# Heat shock protein HSP 90-alpha (Hsp90aa1), Mus musculus (entries 1 to 221 of 664)

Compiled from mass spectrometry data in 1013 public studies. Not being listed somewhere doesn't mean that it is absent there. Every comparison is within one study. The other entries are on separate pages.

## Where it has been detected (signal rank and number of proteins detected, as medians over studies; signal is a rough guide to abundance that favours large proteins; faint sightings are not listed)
- mini-oocytes; no. 3 of 6000 (1 study)
- round spermatids; no. 6 of 6100 (2 studies, 4 to 7)
- full-grown oocytes; no. 4 of 3200 (2 studies, 2 to 7)
- pluripotent stem cells; no. 8 of 7000 (1 study)
- posterior presomitic mesoderm; no. 9 of 7400 (1 study)
- 1-cell embryo; no. 5 of 2000 (2 studies, 4 to 6)
- anterior presomitic mesoderm; no. 10 of 7500 (1 study)
- somites; no. 10 of 7500 (1 study)
- blastocyst; no. 9 of 4200 (5 studies, 2 to 60)
- metaphase II oocytes; no. 6 of 1600 (1 study)
- spermatogonia; no. 12 of 5900 (2 studies, 7 to 16)
- testis; no. 10 of 4800 (10 studies, middle half 5 to 18)
- germinal vesicle oocytes; no. 10 of 3800 (2 studies, 5 to 14)
- oocytes; no. 7 of 2000 (9 studies, middle half 4 to 12)
- gastruloids; no. 12 of 5000 (1 study)
- dendritic cells; no. 4 of 560 (1 study)
- preCFU-E bone marrow progenitors; no. 12 of 4400 (1 study)
- MH22a cells; no. 15 of 6300 (1 study)
- spermatocytes; no. 17 of 7000 (1 study)
- activated T cells; no. 10 of 2300 (1 study)
- head; no. 16 of 5800 (1 study)
- embryonic stem cells; no. 16 of 4900 (25 studies, middle half 9 to 28)
- blood progenitor cells; no. 22 of 8300 (1 study)
- lung adenocarcinoma cells; no. 18 of 5500 (1 study)
- CGR8 cells; no. 20 of 6000 (1 study)
- Ba/F3 cells; no. 19 of 4900 (3 studies, 18 to 28)
- iKras PDAC cells; no. 20 of 5100 (1 study)
- LM3 cells; no. 22 of 5800 (1 study)
- 2-cell embryo; no. 12 of 1800 (2 studies, 12 to 13)
- embryo; no. 22 of 5400 (2 studies, 20 to 24)
- mIMCD-3 cells; no. 22 of 5100 (2 studies, 15 to 28)
- B16-F10 cells; no. 26 of 7400 (1 study)
- oocytes and preimplantation embryos; no. 17 of 2600 (1 study)
- splenic marginal zone B cells; no. 24 of 4900 (1 study)
- marginal zone B cells; no. 24 of 4900 (1 study)
- B16 cells; no. 26 of 5600 (1 study)
- neuroblastoma tumor; no. 32 of 8200 (2 studies, 17 to 47)
- MII oocytes; no. 22 of 3800 (4 studies, 5 to 33)
- bone marrow inflammatory monocytes; no. 30 of 6700 (1 study)
- granulosa cells; no. 21 of 3200 (1 study)
- BV-2 cells; no. 29 of 6000 (5 studies, 4 to 74)
- MutuDC cells; no. 30 of 6400 (1 study)
- pancreatic cancer organoids; no. 27 of 5100 (1 study)
- retina; no. 22 of 3000 (16 studies, middle half 13 to 33)
- CLU177 cells; no. 25 of 4100 (1 study)
- preMegE bone marrow progenitors; no. 26 of 4200 (1 study)
- C2C12 cells; no. 29 of 4900 (3 studies, 25 to 120)
- alveolar type 2 cells; no. 26 of 3700 (1 study)
- reticulocytes; no. 19 of 2000 (1 study)
- E0771 cells; no. 33 of 6000 (1 study)
- cytotoxic T cells; no. 35 of 6600 (5 studies, 29 to 53)
- cancer-associated fibroblasts; no. 35 of 5500 (1 study)
- lung tumor; no. 34 of 5000 (2 studies, 32 to 36)
- Th2 cells; no. 41 of 7200 (2 studies, 8 to 74)
- late 1-cell embryo; no. 36 of 5200 (2 studies, 33 to 38)
- cultured hippocampal neurons; no. 33 of 4400 (1 study)
- lymph node T cells; no. 42 of 7000 (1 study)
- activated splenocytes; no. 37 of 5000 (1 study)
- small cell lung cancer cells; no. 40 of 5700 (1 study)
- KPK cells; no. 32 of 3700 (1 study)
- cone photoreceptors; no. 18 of 1100 (1 study)
- neural retina; no. 42 of 6200 (2 studies, 26 to 59)
- pre-B cells; no. 30 of 3000 (2 studies, 28 to 31)
- mammary tumor cells; no. 28 of 2700 (1 study)
- NSC-34 cells; no. 44 of 6300 (1 study)
- MPC3 cells; no. 28 of 2500 (1 study)
- AML cells; no. 42 of 5600 (1 study)
- hematopoietic progenitor cells; no. 46 of 6600 (1 study)
- 4-cell embryo; no. 24 of 1700 (4 studies, 13 to 83)
- N9 microglia; no. 46 of 6300 (1 study)
- cortical cultures (Mus musculus with Human alphaherpesvirus 1); no. 38 of 4100 (1 study)
- morula; no. 30 of 2400 (4 studies, 12 to 120)
- activated B cells; no. 54 of 7800 (2 studies, 39 to 68)
- 8-cell embryo; no. 26 of 1900 (4 studies, 15 to 120)
- midbrain; no. 44 of 5100 (1 study)
- Pfa1 cells; no. 40 of 4100 (1 study)
- Th17 cells; no. 42 of 4600 (2 studies, 26 to 59)
- CT26 cells; no. 29 of 2100 (1 study)
- cortical neurons (Mus musculus with West Nile virus); no. 44 of 4800 (1 study)
- inhibitory forebrain neurons; no. 39 of 3800 (1 study)
- Hoxb8 progenitor cells; no. 44 of 4800 (1 study)
- hippocampal CA pyramidal cell layer; no. 40 of 3800 (1 study)
- T-cell blasts; no. 43 of 4100 (1 study)
- lens fiber cells; no. 34 of 2300 (1 study)
- mixed forebrain culture; no. 41 of 3300 (1 study)
- CD8+ T cells; no. 56 of 6100 (14 studies, middle half 36 to 100)
- MIN6 cells; no. 54 of 5600 (2 studies, 20 to 88)
- cortico-hippocampal neurons; no. 45 of 3800 (1 study)
- neural progenitor cells; no. 36 of 2400 (3 studies, 20 to 53)
- lineage-negative bone marrow cells; no. 47 of 4000 (1 study)
- primary neurons; no. 53 of 5000 (2 studies, 33 to 73)
- medial forebrain bundle; no. 29 of 1500 (1 study)
- kidney medullary cells; no. 49 of 4200 (1 study)
- pancreatic epithelial cells; no. 56 of 5400 (1 study)
- NIH-3T3 cells; no. 50 of 4300 (9 studies, middle half 45 to 70)
- rod photoreceptors; no. 25 of 1100 (1 study)
- LSK hematopoietic stem and progenitor cells; no. 30 of 1500 (1 study)
- cortical neurons; no. 54 of 4900 (9 studies, middle half 38 to 62)
- prefrontal cortex; no. 58 of 5600 (4 studies, 20 to 67)
- LLC cells; no. 59 of 5500 (1 study)
- fetal liver HSPCs; no. 49 of 3800 (1 study)
- embryo head; no. 69 of 7400 (1 study)
- Y1 cells; no. 47 of 3400 (1 study)
- peripheral nerve; no. 44 of 2900 (1 study)
- embryonic cerebral cortex; no. 64 of 6200 (2 studies, 57 to 71)
- NCU10K cells; no. 49 of 3600 (1 study)
- leukemia stem cells; no. 64 of 6100 (2 studies)
- forebrain; no. 57 of 4700 (2 studies, 35 to 79)
- Neuro-2a cells; no. 62 of 5200 (4 studies, 54 to 75)
- ventral tegmental area; no. 49 of 3200 (1 study)
- GT1-7 cells; no. 53 of 3700 (1 study)
- forearm bone; no. 70 of 6400 (1 study)
- cortical astrocytes; no. 54 of 3900 (2 studies, 31 to 78)
- thalamus; no. 63 of 5200 (2 studies, 43 to 83)
- cardiac endothelial cells; no. 41 of 2100 (1 study)
- blood myeloid cells; no. 70 of 6000 (1 study)
- suprachiasmatic nucleus; no. 35 of 1500 (1 study)
- T cells; no. 65 of 5100 (4 studies, 41 to 76)
- dentate gyrus granule cell layer; no. 56 of 3700 (1 study)
- neocortex; no. 66 of 5100 (1 study)
- Hoxb8-FL cells; no. 47 of 2600 (1 study)
- spinal cord neural stem cells; no. 68 of 5400 (1 study)
- pericytes; no. 66 of 5000 (1 study)
- late 2-cell embryo; no. 68 of 5200 (2 studies, 62 to 73)
- C2C12 myoblasts; no. 39 of 1700 (1 study)
- tail tendon; no. 46 of 2300 (1 study)
- lung tumor-derived cells; no. 41 of 1800 (1 study)
- ventral mesencephalon; no. 37 of 1500 (1 study)
- IMG microglial cells; no. 86 of 7700 (2 studies, 80 to 92)
- thymus; no. 87 of 7800 (3 studies, 14 to 150)
- muscle satellite cells; no. 51 of 2700 (1 study)
- bone marrow pro/pre-B cells; no. 64 of 4200 (1 study)
- lymph node fibroblastic reticular cells; no. 52 of 2800 (1 study)
- spleen; no. 78 of 6100 (13 studies, middle half 63 to 140)
- osteoclasts; no. 59 of 3400 (1 study)
- activated CD4+ T cells; no. 70 of 4600 (2 studies, 56 to 83)
- lung fibroblasts; no. 87 of 7100 (1 study)
- reprogrammed hepatocytes; no. 65 of 3800 (1 study)
- spinal cord macrophages; no. 97 of 8400 (1 study)
- calvaria; no. 72 of 4600 (1 study)
- femur; no. 85 of 6200 (1 study)
- hypothalamus; no. 64 of 3600 (8 studies, middle half 59 to 89)
- medial prefrontal cortex; no. 53 of 2400 (1 study)
- cardiac outflow tract; no. 87 of 6200 (1 study)
- corpus callosum; no. 79 of 5100 (2 studies, 67 to 91)
- colon (Mus musculus with Citrobacter rodentium); no. 76 of 4700 (1 study)
- caudate putamen; no. 43 of 1500 (1 study)
- hippocampus; no. 72 of 4100 (49 studies, middle half 42 to 110)
- cortical projection neurons; no. 43 of 1400 (1 study)
- CD4+ T cells; no. 89 of 6100 (9 studies, middle half 70 to 110)
- spleen T cells; no. 66 of 3300 (1 study)
- embryonic fibroblasts; no. 79 of 4700 (25 studies, middle half 48 to 150)
- RAW264.7 cells (Mus musculus with Streptococcus suis); no. 62 of 2800 (1 study)
- cerebral cortex; no. 79 of 4400 (16 studies, middle half 55 to 130)
- bone marrow monocytes; no. 76 of 4100 (1 study)
- pelvis; no. 93 of 6100 (1 study)
- brain; no. 79 of 4300 (45 studies, middle half 49 to 120)
- skin fibroblasts; no. 89 of 5400 (1 study)
- MEF cells; no. 87 of 5100 (1 study)
- BMA3.1A7 cells; no. 92 of 5500 (1 study)
- neural stem cells; no. 74 of 3600 (4 studies, 37 to 79)
- olfactory bulb; no. 75 of 3600 (3 studies, 50 to 130)
- trachea; no. 45 of 1300 (1 study)
- ovary; no. 100 of 6900 (2 studies, 98 to 110)
- naive CD4+ T cells; no. 74 of 3500 (4 studies, 38 to 110)
- ML-1 cells; no. 110 of 7000 (1 study)
- striatum; no. 88 of 4700 (11 studies, middle half 63 to 110)
- hippocampal neurons; no. 120 of 8000 (1 study)
- immortalized bone marrow-derived macrophages; no. 86 of 4400 (5 studies, 15 to 390)
- forebrain excitatory neurons; no. 90 of 4700 (1 study)
- fibroblasts; no. 110 of 6400 (2 studies, 50 to 160)
- pancreatic cancer cells; no. 120 of 7100 (1 study)
- blood basophils; no. 83 of 3700 (1 study)
- naive CD8+ T cells; no. 94 of 4700 (2 studies, 63 to 120)
- hippocampal slice culture; no. 58 of 1800 (1 study)
- hematopoietic stem cells; no. 54 of 1500 (3 studies, 27 to 85)
- pancreatic islets; no. 100 of 5500 (7 studies, 64 to 150)
- brainstem; no. 100 of 5000 (2 studies, 83 to 120)
- cortical thymic epithelial cells; no. 78 of 2900 (1 study)
- frontal cortex; no. 94 of 4200 (3 studies, 74 to 140)
- peritoneal mast cells; no. 99 of 4700 (1 study)
- AML12 cells; no. 90 of 3900 (2 studies, 68 to 110)
- primary myoblasts; no. 100 of 5000 (2 studies, 99 to 110)
- dorsal root ganglion macrophages; no. 64 of 1900 (1 study)
- circle of Willis; no. 96 of 4000 (1 study)
- spinal cord; no. 88 of 3300 (6 studies, 55 to 120)
- intestinal organoids; no. 110 of 4600 (3 studies, 98 to 160)
- astrocytes; no. 130 of 6800 (2 studies, 66 to 200)
- retinal progenitor cells; no. 110 of 4700 (1 study)
- spleen B cells; no. 130 of 5900 (2 studies, 120 to 130)
- TtT/GF cells; no. 73 of 2000 (1 study)
- cortical GFP-negative cells; no. 100 of 3900 (2 studies, 99 to 110)
- hepatoma cells; no. 160 of 8600 (1 study)
- glomeruli; no. 170 of 9700 (1 study)
- tenocytes; no. 140 of 6200 (1 study)
- γδT17 cells; no. 140 of 6100 (1 study)
- motor cortex; no. 82 of 2100 (1 study)
- sciatic nerve; no. 100 of 3300 (3 studies, 33 to 230)
- cerebellum; no. 110 of 3500 (12 studies, middle half 77 to 120)
- RAW264.7 cells; no. 130 of 4900 (5 studies, 92 to 200)
- distal colon; no. 140 of 6000 (1 study)
- splenic CD4+ T cells; no. 78 of 1700 (1 study)
- nucleus pulposus; no. 120 of 4300 (1 study)
- spinal cord stem cell cultures; no. 140 of 4900 (1 study)
- natural killer cells; no. 130 of 4600 (2 studies, 66 to 200)
- nucleus accumbens; no. 82 of 1700 (4 studies, 44 to 150)
- bone marrow stromal cells; no. 57 of 800 (1 study)
- B cells; no. 160 of 6000 (3 studies, 130 to 160)
- calvarial osteoblasts; no. 140 of 4800 (1 study)
- dentate gyrus; no. 140 of 4700 (1 study)
- lung neutrophils; no. 130 of 4000 (2 studies, 120 to 140)
- visceral adipose tissue; no. 160 of 6300 (2 studies, 75 to 250)
- type II pneumocytes; no. 84 of 1600 (1 study)
- bone marrow-derived macrophages; no. 120 of 3600 (13 studies, middle half 110 to 290)
- KP-1 cells; no. 140 of 3600 (1 study)
- immortalized macrophages; no. 130 of 3400 (2 studies, 30 to 230)
- Hepa 1-6 cells; no. 180 of 6100 (2 studies, 77 to 280)
- J774A.1 cells; no. 130 of 3200 (2 studies, 83 to 170)
- proximal colon; no. 180 of 5900 (1 study)
- thoracic aorta; no. 150 of 4400 (2 studies, 98 to 200)
- colon crypt stem cells; no. 93 of 1600 (1 study)